## RCN1 Calcipressin-like protein, Saccharomyces cerevisiae [P36054]

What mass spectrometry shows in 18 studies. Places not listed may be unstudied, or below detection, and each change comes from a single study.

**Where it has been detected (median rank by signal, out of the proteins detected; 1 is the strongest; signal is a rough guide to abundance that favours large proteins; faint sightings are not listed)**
  cultured cells | no. 2200 of 3800 (8 studies, middle half 1700 to 2300)

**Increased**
  wild-type Saccharomyces cerevisiae cells grown in SCD medium; tunicamycin (4 h) vs untreated: 6.7× (n=4)
  wild-type Saccharomyces cerevisiae cells grown in SCD medium; rpn4 deletion vs wild type, both untreated: 1.8× (n=4)
  wild-type Saccharomyces cerevisiae cells grown in SCD medium; tunicamycin (4 h) vs untreated, in rpn4 deletion cells: 3.6× (n=4)
  soluble fraction of Saccharomyces cerevisiae cultures; 42 °C for 30 min then recovery at 25 °C vs 25 °C: 2.3× (n=3)
  Saccharomyces cerevisiae cells; 42 °C for 60 min vs 25 °C, Hsf1-depleted Msn2/4-deleted cells: 4× (n=3)
  whole-cell homogenate of Saccharomyces cerevisiae (strain SSY122) cells grown in SCD medium; 8 mM DTT (2 h) vs untreated: quantified only in DTT (n=3)
  whole-cell homogenate of Saccharomyces cerevisiae (strain SSY122) cells grown in SCD medium; 2 ug/ml tunicamycin (3 h) vs untreated: quantified only in tunicamycin (n=3)

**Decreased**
  whole-cell extract of alpha-factor G1-arrested Saccharomyces cerevisiae cells; Zeocin vs untreated, in arp8 deletion cells: 1.4× (n=3)
  whole cells of Saccharomyces cerevisiae strain BY4741; oleate vs glucose as carbon source: 2.3× (n=4)

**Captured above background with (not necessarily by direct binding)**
  anti-HA pull-downs from Saccharomyces cerevisiae cell lysates; HA-PUB1 WT pull-down vs background control pull-down: 3.3× (n=5)
  anti-HA pull-downs from Saccharomyces cerevisiae cell lysates; HA-PUB1 mutant N pull-down vs background control pull-down: 2.2× (n=5)

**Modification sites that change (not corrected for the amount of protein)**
  S150 phosphorylation (P36054): Saccharomyces cerevisiae cells grown in synthetic dextrose complete medium; rapamycin for 1 h vs untreated, in npr1 deletion cells: 4.6× higher (n=3)
  S150 phosphorylation (P36054): Saccharomyces cerevisiae wild-type cells grown in synthetic dextrose complete medium; nitrogen starvation vs exponential growth, wild type: 1.7× higher (n=6)
  T182 phosphorylation (P36054): Saccharomyces cerevisiae cells grown in SD medium; 8 days of starvation vs exponential growth, both untreated: 3.1× higher (n=3)
  T207 phosphorylation (P36054): Saccharomyces cerevisiae BY4741 cells; starvation vs exponential growth: 9.1× lower (n=2)